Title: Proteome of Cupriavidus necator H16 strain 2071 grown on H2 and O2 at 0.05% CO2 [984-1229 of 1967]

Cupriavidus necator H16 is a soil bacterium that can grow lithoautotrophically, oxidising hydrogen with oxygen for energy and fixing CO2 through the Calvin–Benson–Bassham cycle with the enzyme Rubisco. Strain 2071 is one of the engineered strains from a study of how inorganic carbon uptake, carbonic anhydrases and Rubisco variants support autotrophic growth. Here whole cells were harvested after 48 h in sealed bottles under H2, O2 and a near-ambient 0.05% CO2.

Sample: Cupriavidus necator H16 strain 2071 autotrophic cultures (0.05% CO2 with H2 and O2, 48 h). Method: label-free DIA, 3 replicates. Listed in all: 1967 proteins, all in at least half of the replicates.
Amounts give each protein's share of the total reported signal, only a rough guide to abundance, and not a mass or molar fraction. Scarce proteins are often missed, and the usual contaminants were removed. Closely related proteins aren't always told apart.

984. abgB (Putative peptidase, M20D subfamily) [Q0KBN3] | 120 ppm
985. H16_B1647 (Response regulator, OmpR-family) [Q0K0P2] | 120 ppm
986. H16_A0470 (Transcriptional regulator, LysR-family) [Q0KEF1] | 120 ppm
987. rseP (Zinc metalloprotease) [Q0KA23] | 120 ppm
988. tyrA (Prephenate dehydrogenase) [Q0KDI0] | 120 ppm
989. secF (Protein-export membrane protein SecF) [Q0K730] | 120 ppm
990. pcaF (3-oxoadipyl-CoA thiolase) [Q0K4S3] | 120 ppm
991. H16_A2687 (FOG: FHA domain protein) [Q0K8A5] | 120 ppm
992. pntB3 (NAD(P) transhydrogenase subunit beta) [Q0K715] | 120 ppm
993. H16_A1580 (DUF4136 domain-containing protein) [Q0KBA9] | 120 ppm
994. ahpD (Alkyl hydroperoxide reductase AhpD) [Q0KBM7] | 120 ppm
995. spoT2 (GTP pyrophosphokinase) [Q0KBZ4] | 120 ppm
996. H16_A1091 (FadE2-like Acyl-CoA dehydrogenase (ACAD)) [Q0KCN9] | 120 ppm
997. ftsY (Signal recognition particle receptor FtsY) [Q0KEQ7] | 120 ppm
998. sseA (Sulfurtransferase) [Q0K855] | 120 ppm
999. queF (NADPH-dependent 7-cyano-7-deazaguanine reductase) [Q0KEJ5] | 120 ppm
1000. guaD (Guanine deaminase) [Q0KCW6] | 120 ppm
1001. kynA (Tryptophan 2,3-dioxygenase) [Q0K7X7] | 120 ppm
1002. PHG234 (DUF2249 domain-containing protein) [Q7WXA3] | 120 ppm
1003. H16_A3662 (ABC-type transporter, ATPase component: HAAT family) [Q0K5K2] | 120 ppm
1004. H16_B2514 (Glutathione S-transferase) [Q0JY78] | 120 ppm
1005. nuoJ (NADH-quinone oxidoreductase subunit J) [Q0KCS1] | 120 ppm
1006. H16_A3655 (ABC-type transporter, periplasmic component) [Q0K5K9] | 120 ppm
1007. kdsB (3-deoxy-manno-octulosonate cytidylyltransferase) [Q0KE19] | 120 ppm
1008. H16_A0203 (Signal transduction histidine kinase) [Q0KF66] | 120 ppm
1009. dnaA (Chromosomal replication initiator protein DnaA) [Q0KFR8] | 120 ppm
1010. H16_A2274 (Predicted Phosphate transport regulator) [Q0K9F0] | 120 ppm
1011. hypF2 (Carbamoyltransferase HypF2) [O07451] | 120 ppm
1012. def (Peptide deformylase) [Q0K5G5] | 120 ppm
1013. H16_A0520 (D,D-heptose 1,7-bisphosphate phosphatase) [Q0KEA1] | 120 ppm
1014. H16_A2761 (NADH pyrophosphatase I of the Nudix family of hydrolases) [Q0K831] | 120 ppm
1015. H16_A0118 (DUF484 family protein) [Q0KFF1] | 120 ppm
1016. coxS2 (Aerobic-type carbon monoxide dehydrogenase homolog, 2Fe-2S iron-sulfur subunit) [Q0KDS3] | 120 ppm
1017. H16_A0543 (Response regulator, OmpR-family) [Q0KE79] | 120 ppm
1018. H16_A3121 (Polyisoprenoid-binding protein) [Q0K725] | 120 ppm
1019. folE2 (GTP cyclohydrolase FolE2) [Q0K861] | 110 ppm
1020. H16_B0177 (Dodecin domain-containing protein) [Q0K4U6] | 110 ppm
1021. H16_B0675 (Acyl-CoA dehydrogenase,short-chain specific) [Q0K3F2] | 110 ppm
1022. H16_B2345 (PRC domain-containing protein) [Q0JYP7] | 110 ppm
1023. tmk (Thymidylate kinase) [Q0KBC0] | 110 ppm
1024. vacJ (Surface lipoprotein, VacJ-like) [Q0K679] | 110 ppm
1025. ackA (Acetate kinase) [Q0K0Q9] | 110 ppm
1026. H16_A2742 (AMP nucleosidase) [Q0K850] | 110 ppm
1027. H16_A2213 (Non-heme haloperoxidase) [Q0K9L1] | 110 ppm
1028. H16_A0231 (3-deoxy-D-manno-oct-2-ulosonic acid (Kdo) hydroxylase) [Q0KF38] | 110 ppm
1029. H16_A3726 (Response regulator, OmpR-family) [Q0K5D9] | 110 ppm
1030. zapD (Cell division protein ZapD) [Q0K6N8] | 110 ppm
1031. H16_B1943 (Putative non-heme chloroperoxidase) [Q0JZU9] | 110 ppm
1032. H16_A1168 (Dehydrogenase, related to short-chain alcohol dehydrogenases) [Q0KCG2] | 110 ppm
1033. H16_A2267 (Aspartate/tyrosine/aromatic aminotransferase) [Q0K9F7] | 110 ppm
1034. murG (UDP-N-acetylglucosamine--N-acetylmuramyl-(pentapeptide) pyrophosphoryl-undecaprenol N-acetylglucosamine transferase) [Q0K6M4] | 110 ppm
1035. minC (Probable septum site-determining protein MinC) [Q0KFI3] | 110 ppm
1036. gbd (NAD-dependent 4-hydroxybutyrate dehydrogenase) [Q0KBD6] | 110 ppm
1037. H16_A2660 (Putative translation initiation inhibitor (Endoribonuclease), YjgF-family) [Q0K8D1] | 110 ppm
1038. H16_A1067 (Acyl-CoA dehydrogenase) [Q0KCR3] | 110 ppm
1039. mscS3 (Small-conductance mechanosensitive channel) [Q0K1V1] | 110 ppm
1040. mmsA2 (Methylmalonate-semialdehyde dehydrogenase) [Q0K5K0] | 110 ppm
1041. gpsA (Glycerol-3-phosphate dehydrogenase [NAD(P)+]) [Q0KET4] | 110 ppm
1042. H16_B1826 (Acyl-CoA dehydrogenase) [Q0K066] | 110 ppm
1043. gatA3 (Glutamyl/Aspartyl-tRNA(Gln/Asp) amidotransferasesubunit A) [Q0KBI0] | 110 ppm
1044. H16_A2864 (DUF5594 domain-containing protein) [Q0K7T0] | 110 ppm
1045. H16_A0978 (Tad domain-containing protein) [Q0KD00] | 110 ppm
1046. H16_B2216 (Methyltransferase) [Q0JZ26] | 110 ppm
1047. H16_A0171 (Dehydrogenase with different specificities (Related to short-chain alcohol dehydrogenases)) [Q0KF98] | 110 ppm
1048. iclA (Isocitrate lyase) [Q0K9L3] | 110 ppm
1049. cysK4 (Cysteine synthase) [Q0JYL4] | 110 ppm
1050. H16_A0430 (Trehalose-6-phosphate synthase) [Q0KEJ1] | 110 ppm
1051. H16_A3007 (Zn-dependent protease with chaperone function) [Q0K7D9] | 110 ppm
1052. nhoA (Arylamine N-acetyltransferase) [Q0K1U3] | 110 ppm
1053. H16_B1121 (ABM domain-containing protein) [Q0K262] | 110 ppm
1054. uvrB (UvrABC system protein B) [Q0KCH8] | 110 ppm
1055. H16_A2700 (Ergothioneine biosynthesis protein EgtB) [Q0K892] | 110 ppm
1056. thiG (Thiazole synthase) [Q0KF31] | 110 ppm
1057. H16_A2642 (ABC-type transporter, periplasmic component: PepT family) [Q0K8E7] | 110 ppm
1058. sun2 (tRNA and rRNA cytosine-C5-methylase) [Q0K5G8] | 110 ppm
1059. H16_B2545 (Transcriptional regulator, IclR-family) [Q0JY47] | 110 ppm
1060. dppD2 (ABC-type transporter, duplicated ATPase domains:PepT family) [Q0K923] | 110 ppm
1061. H16_A1070 (Acyl dehydratase) [Q0KCR0] | 110 ppm
1062. arsC2 (Arsenate reductase) [Q0K5S8] | 110 ppm
1063. glnE (Bifunctional glutamine synthetase adenylyltransferase/adenylyl-removing enzyme) [Q0KCK3] | 100 ppm
1064. H16_A0756 (Uncharacterized protein) [Q0KDL7] | 100 ppm
1065. narJ (Respiratory nitrate reductase subunit) [Q7WX70] | 100 ppm
1066. pilY1 (Type IV pilus assembly protein, tip-associated adhesin PilY1) [Q0KEK2] | 100 ppm
1067. ttuD1 (Hydroxypyruvate reductase) [Q0K5R2] | 100 ppm
1068. H16_A3045 (Bifunctional riboflavin kinase/FMN adenylyltransferase) [Q0K7A1] | 100 ppm
1069. H16_B0150 (OsmC family peroxiredoxin) [Q0K4W8] | 100 ppm
1070. H16_A1908 (2-methyl-aconitate isomerase) [Q0KAG2] | 100 ppm
1071. mltB (Membrane-bound lytic murein transglycosylase B) [Q0KDG6] | 100 ppm
1072. ubiH (2-Polyprenyl-6-methoxyphenol hydroxylase or related FAD-dependent oxidoreductase) [Q0KEB7] | 100 ppm
1073. phoH (Phosphate starvation-inducible protein PhoH,predicted ATPase) [Q0KE94] | 100 ppm
1074. alpH (Allophanate hydrolase) [Q0K0D4] | 100 ppm
1075. H16_A0619 (YcaC related amidohydrolase) [Q0KE04] | 100 ppm
1076. htpX3 (Protease HtpX homolog) [Q0K5G7] | 100 ppm
1077. H16_B1672 (Helix-turn-helix XRE-family like protein) [Q0K0L7] | 100 ppm
1078. lpxC (UDP-3-O-acyl-N-acetylglucosamine deacetylase) [Q0K6N1] | 100 ppm
1079. H16_A1180 (Circularly permuted type 2 ATP-grasp protein) [Q0KCF0] | 100 ppm
1080. hoxA (Hydrogenase transcriptional regulatory protein HoxA) [P29267] | 100 ppm
1081. H16_B0747 (Transcriptional regulator, IclR-family) [Q0K380] | 100 ppm
1082. surE (5'-nucleotidase SurE) [Q0K950] | 100 ppm
1083. H16_A3348 (Dihydrodipicolinate reductase) [Q0K6F4] | 99 ppm
1084. norB2 (Nitric oxide reductase qNor type (NorB2)) [Q0JYR9] | 99 ppm
1085. acrC8 (Cation/multidrug efflux system outer membrane porin) [Q0K3P6] | 99 ppm
1086. apaG (Protein ApaG) [Q0K6I6] | 99 ppm
1087. H16_A0972 (NAD(P)/FAD-dependent oxidoreductase) [Q0KD06] | 98 ppm
1088. infA1 (Translation initiation factor IF-1 1) [Q0K8Z9] | 98 ppm
1089. greA1 (Transcription elongation factor GreA) [Q0K8Y1] | 98 ppm
1090. uvrA1 (UvrABC system protein A) [Q0KEM1] | 98 ppm
1091. H16_A1131 (DNA repair protein RecN) [Q0KCJ9] | 98 ppm
1092. H16_B1597 (GTP cyclohydrolase) [Q0K0U2] | 97 ppm
1093. pqiB (Paraquat-inducible protein B) [Q0KDU1] | 97 ppm
1094. lolD (Lipoprotein-releasing system ATP-binding protein LolD) [Q0KCF6] | 97 ppm
1095. purE (N5-carboxyaminoimidazole ribonucleotide mutase) [Q0KE52] | 97 ppm
1096. H16_A0842 (Transcriptional regulator, TetR/AcrR-family) [Q0KDD2] | 97 ppm
1097. bhmT (Betainehomocysteine S-methyltransferase) [Q0KFB9] | 97 ppm
1098. hypE2 (Hydrogenase expression/formation protein HypE) [Q7WXP2] | 97 ppm
1099. phaZc (3-hydroxybutyrate-oligomer hydrolase) [Q4W8C9] | 97 ppm
1100. H16_A0916 (Probable transcriptional regulatory protein H16_A0916) [Q0KD59] | 97 ppm
1101. H16_B1432 (Universal stress protein) [Q0K1A4] | 96 ppm
1102. icd3 (Isocitrate dehydrogenase) [Q0K2G7] | 96 ppm
1103. H16_A0447 (SCP2 domain-containing protein) [Q0KEH4] | 96 ppm
1104. PHG166 (Uncharacterized protein) [Q7WXG8] | 96 ppm
1105. H16_A2575 (Periplasmic serine protease (ClpP class)) [Q0K8L3] | 96 ppm
1106. corA2 (Magnesium transport protein CorA) [Q0K6Y7] | 96 ppm
1107. fdhB1 (Formate dehydrogenase iron-sulfur subunit) [Q0K7K9] | 95 ppm
1108. H16_A3134 (2-hydroxychromene-2-carboxylate isomerase) [Q0K712] | 95 ppm
1109. H16_A2215 (Dienelactone hydrolase or related enzyme) [Q0K9K9] | 95 ppm
1110. H16_A0992 (Uncharacterized protein) [Q0KCY6] | 95 ppm
1111. H16_A3421 (ABC-type transporter, ATPase component, LOSE family) [Q0K682] | 95 ppm
1112. H16_B1785 (Response regulator, OmpR-family) [Q0K0A7] | 95 ppm
1113. H16_A3722 (4HBT domain-containing protein) [Q0K5E3] | 94 ppm
1114. paaE1 (Phenylacetic acid degradation protein E,flavodoxin reductase) [Q0K5Y8] | 94 ppm
1115. H16_B2305 (Predicted periplasmic or secreted lipoprotein) [Q0JYT7] | 93 ppm
1116. H16_B2555 (Acyl-CoA dehydrogenase, short-chain specific) [Q0JY37] | 93 ppm
1117. rimO (Ribosomal protein uS12 methylthiotransferase RimO) [Q0KBP2] | 93 ppm
1118. H16_A2103 (Transcriptional regulator, GlvR-family) [Q0K9W9] | 93 ppm
1119. atpE (ATP synthase subunit c) [Q0K5M2] | 93 ppm
1120. H16_B1718 (Transcriptional regulator, GntR-family) [Q0K0H1] | 93 ppm
1121. H16_B1759 (Putative hydro-lyase H16_B1759) [Q0K0D3] | 93 ppm
1122. mcp (Methyl-accepting chemotaxis transducer) [Q0JZJ8] | 93 ppm
1123. spoVR (Uncharacterized conserved protein) [Q0K3C5] | 93 ppm
1124. H16_B0792 (TRAP-type transporter, large permease component) [Q0K340] | 93 ppm
1125. H16_A0362 (Maleylacetoacetate isomerase) [Q0KEQ8] | 92 ppm
1126. glcD3 (Glycolate oxidase subunit GlcD) [Q0KBU8] | 92 ppm
1127. H16_A0464 (Enoyl-CoA hydratase/carnithine racemase) [Q0KEF7] | 91 ppm
1128. gcvT2 (Aminomethyltransferase) [Q0KBC2] | 91 ppm
1129. gdpD (Glycerophosphoryl diester phosphodiesterase) [Q0KEC2] | 91 ppm
1130. acrB10 (Cation/multidrug efflux pump) [Q0JYI5] | 90 ppm
1131. H16_A2352 (Putative NADH-flavin reductase) [Q0K974] | 90 ppm
1132. H16_A0462 (Acetyl-CoA C-acyltransferase) [Q0KEF9] | 90 ppm
1133. H16_A3400 (GTP cyclohydrolase 1 type 2 homolog) [Q0K6A3] | 90 ppm
1134. ccoN (Cytochrome-c oxidase) [Q0K9A6] | 90 ppm
1135. ndh (NADH dehydrogenase type2) [Q0K852] | 90 ppm
1136. H16_A0153 (Response regulator, NarL-family) [Q0KFB6] | 90 ppm
1137. moeA1 (Molybdopterin molybdenumtransferase) [Q0K9G0] | 90 ppm
1138. yjgQ (Predicted permease) [Q0K7F3] | 90 ppm
1139. exbD2 (Biopolymer transport protein) [Q0K7W3] | 90 ppm
1140. alr (Alanine racemase) [Q0K9V9] | 90 ppm
1141. H16_B1069 (Uncharacterized protein) [Q0K2B4] | 89 ppm
1142. H16_B0069 (Acetyltransferase) [Q0K549] | 89 ppm
1143. H16_B2001 (Probable extra-cytoplasmic solute receptor) [Q0JZP1] | 89 ppm
1144. H16_B2203 (Tetratricopeptide repeat protein) [Q0JZ39] | 89 ppm
1145. gltR2 (Response regulator of C4-dicarboxylate transportsystem) [Q0KDT2] | 89 ppm
1146. H16_A0210 (Transcriptional regulator, TetR/AcrR-family) [Q0KF59] | 88 ppm
1147. H16_A2586 (Lactate dehydrogenase or related dehydrogenase) [Q0K8K2] | 88 ppm
1148. H16_A0667 (Membrane protein) [Q07252] | 88 ppm
1149. H16_A1191 (Heat shock protein 33 (HSP33)) [Q0KCD9] | 88 ppm
1150. orn (Oligoribonuclease) [Q0K883] | 88 ppm
1151. cca (Multifunctional CCA protein) [Q0KF16] | 88 ppm
1152. H16_A0337 (Probable extra-cytoplasmic solute receptor) [Q0KET3] | 88 ppm
1153. H16_B1434 (Predicted phosphoribosyltransferase) [Q0K1A2] | 87 ppm
1154. H16_A1197 (Acyl-CoA synthetase) [Q0KCD3] | 87 ppm
1155. H16_A1404 (ADP-ribose pyrophosphatase) [Q0KBT1] | 87 ppm
1156. aroE (Shikimate dehydrogenase (NADP(+))) [Q0K6Y5] | 87 ppm
1157. H16_B0066 (Probable extra-cytoplasmic solute receptor) [Q0K552] | 87 ppm
1158. glcF (Glycolate oxidase iron-sulfur subunit) [Q0K749] | 87 ppm
1159. H16_A2791 (Uncharacterized protein) [Q0K801] | 87 ppm
1160. H16_A1971 (Acyl-CoA synthetase (AMP-forming)/AMP-acid ligase II) [Q0KA99] | 87 ppm
1161. accB (Biotin carboxyl carrier protein of acetyl-CoA carboxylase) [Q0K6X5] | 87 ppm
1162. queA (S-adenosylmethionine:tRNA ribosyltransferase-isomerase) [Q0K734] | 87 ppm
1163. abmE (Putative translation initiation inhibitor, yjgH family) [Q0K8X7] | 87 ppm
1164. PHG274 (Probable peptidyl-prolyl cis-trans isomerase) [Q7WX68] | 86 ppm
1165. lpxK (Tetraacyldisaccharide 4'-kinase) [Q0KE17] | 86 ppm
1166. fnr3 (Transcriptional regulator, FNR-like) [Q0K9B3] | 86 ppm
1167. pspE2 (Rhodanese-related sulfurtransferase) [Q0K7R7] | 86 ppm
1168. rpoS (RNA polymerase sigma factor RpoS) [Q0K953] | 86 ppm
1169. nosC (Putative cytochrome c-type protein) [Q7WX89] | 86 ppm
1170. H16_B0572 (Glucose/sorbosone dehydrogenase) [Q0K3Q5] | 86 ppm
1171. H16_A1154 (DRBM domain-containing protein) [Q0KCH6] | 86 ppm
1172. dnaE1 (DNA polymerase III subunit alpha) [Q0KD75] | 85 ppm
1173. H16_A3570 (Cytochrome c551/c552) [Q0K5U3] | 85 ppm
1174. H16_A1126 (TIGR02099 family protein) [Q0KCK4] | 85 ppm
1175. H16_B1152 (Mannose-6-phosphate isomerase) [Q0K231] | 84 ppm
1176. hprT (Hypoxanthine-guanine phosphoribosyltransferase) [Q0K6Q4] | 84 ppm
1177. metN (Methionine import ATP-binding protein MetN) [Q0KDG3] | 84 ppm
1178. H16_A1004 (Outer membrane protein (Porin)) [Q0KCX5] | 84 ppm
1179. H16_A1232 (Transcriptional regulator, IclR-family) [Q0KC99] | 84 ppm
1180. H16_B1657 (3-Hydroxyisobutyrate dehydrogenase) [Q0K0N2] | 84 ppm
1181. PHG235 (Rrf2 family transcriptional regulator) [Q7WXA2] | 84 ppm
1182. H16_A0975 (Methyltranfer_dom domain-containing protein) [Q0KD03] | 84 ppm
1183. H16_A3332 (FAD-binding Monooxygenase) [Q0K6H0] | 84 ppm
1184. H16_A2092 (Lysophospholipase, contains weak SAM-dependent methyltransferase domain) [Q0K9Y0] | 84 ppm
1185. rhlE1 (ATP-dependent RNA helicase RhlE) [Q0KE90] | 84 ppm
1186. H16_B1240 (Dehydrogenase with different specificities) [Q0K1U4] | 84 ppm
1187. H16_A0444 (DUF971 domain-containing protein) [Q0KEH7] | 83 ppm
1188. H16_A1414 (ABC-type transporter, periplasmic component) [Q0KBS2] | 83 ppm
1189. H16_A2860 (Acetoacetyl-CoA synthetase) [Q0K7T4] | 83 ppm
1190. H16_A1573 (Mg-dependent DNase) [Q0KBB6] | 83 ppm
1191. pgl (6-phosphogluconolactonase) [Q0JY27] | 83 ppm
1192. H16_A2588 (Hypothetical membrane spanning protein) [Q0K8K0] | 83 ppm
1193. H16_B2338 (Uncharacterized protein) [Q0JYQ4] | 83 ppm
1194. H16_A1917 (Glutamine amidotransferase) [Q0KAF3] | 83 ppm
1195. H16_A0144 (Probable extra-cytoplasmic solute receptor) [Q0KFC5] | 82 ppm
1196. H16_A3567 (Conserved hypothetical secreted protein) [Q0K5U6] | 82 ppm
1197. H16_B1328 (HTH cro/C1-type domain-containing protein) [Q0K1K6] | 82 ppm
1198. H16_A3673 (Ornithine cyclodeaminase) [Q0K5J1] | 82 ppm
1199. argAB (Amino-acid acetyltransferase) [Q0K982] | 82 ppm
1200. H16_A2510 (Uncharacterized protein) [Q0K8S3] | 82 ppm
1201. H16_A1572 (Sortase or related acyltransferase) [Q0KBB7] | 81 ppm
1202. H16_B1705 (Transcriptional regulator, LysR-family) [Q0K0I4] | 81 ppm
1203. greB (Transcription elongation factor GreB) [Q0KD20] | 81 ppm
1204. iscA (Iron-binding protein IscA) [Q0KCH0] | 81 ppm
1205. rimP (Ribosome maturation factor RimP) [Q0K9B7] | 81 ppm
1206. pta1 (Phosphotransacetylase) [Q0K0Q8] | 81 ppm
1207. H16_A1389 (Transcriptional regulator, IclR-family) [Q0KBU6] | 81 ppm
1208. PHG114 (DUF1326 domain-containing protein) [Q7WXL0] | 80 ppm
1209. gcvH (Glycine cleavage system H protein) [Q0K5P4] | 80 ppm
1210. H16_A1537 (Putative peptidase, S33 family) [Q0KBF2] | 80 ppm
1211. rsmA (Ribosomal RNA small subunit methyltransferase A) [Q0KEA7] | 80 ppm
1212. H16_A0152 (Late embryogenesis abundant protein) [Q0KFB7] | 80 ppm
1213. H16_A3383 (DUF2846 domain-containing protein) [Q0K6B9] | 80 ppm
1214. H16_A1373 (Histidine kinase) [Q0KBW2] | 79 ppm
1215. H16_A1192 (Carbonic anhydrase / acetyltransferase) [Q0KCD8] | 79 ppm
1216. fdhE (Protein FdhE homolog) [Q0K181] | 79 ppm
1217. H16_B2468 (DUF6630 domain-containing protein) [Q0JYC4] | 79 ppm
1218. coxF (Xanthine and CO dehydrogenase, maturation factor) [Q0KEI8] | 79 ppm
1219. H16_A0142 (Enoyl-CoA hydratase) [Q0KFC7] | 79 ppm
1220. fmt (Methionyl-tRNA formyltransferase) [Q0K5G6] | 79 ppm
1221. slpA (FKBP-type peptidyl-prolyl cis-trans isomerase 2) [Q0KCC2] | 79 ppm
1222. H16_A1130 (Lipoprotein) [Q0KCK0] | 78 ppm
1223. H16_B1259 (Uncharacterized protein) [Q0K1S5] | 78 ppm
1224. H16_A2898 (Glycosyltransferase) [Q0K7P7] | 78 ppm
1225. H16_B2035 (Alpha/beta hydrolase) [Q0JZK7] | 78 ppm
1226. H16_B1159 (Transcriptional regulator) [Q0K224] | 78 ppm
1227. cmk (Cytidylate kinase) [Q0KDH7] | 78 ppm
1228. dam (50S ribosomal protein L3 glutamine methyltransferase) [Q0KA01] | 77 ppm
1229. ubiG (Ubiquinone biosynthesis O-methyltransferase) [Q0KDI7] | 77 ppm